bio2 Biotin synthase, Schizosaccharomyces pombe

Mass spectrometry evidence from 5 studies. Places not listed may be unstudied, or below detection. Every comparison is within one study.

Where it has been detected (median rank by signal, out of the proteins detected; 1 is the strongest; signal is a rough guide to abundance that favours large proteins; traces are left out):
* cultured cells	no. 600 of 1800 (4 studies, 270 to 740)

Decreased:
* thiamine (4 h, slp1 repression) vs 0 h — fission yeast p41-nmt1:slp1 cells grown in EMM — 1.6× (n=4)
* thiamine (5 h, slp1 repression) vs 0 h — fission yeast p41-nmt1:slp1 cells grown in EMM — 1.8× (n=4)
* thiamine (6 h, slp1 repression) vs 0 h — fission yeast p41-nmt1:slp1 cells grown in EMM — 1.9× (n=4)
* phosphate-free medium for 12 h vs before starvation — Schizosaccharomyces pombe whole-cell lysates — 1.5×
* phosphate-free medium for 24 h vs before starvation — Schizosaccharomyces pombe whole-cell lysates — 1.6×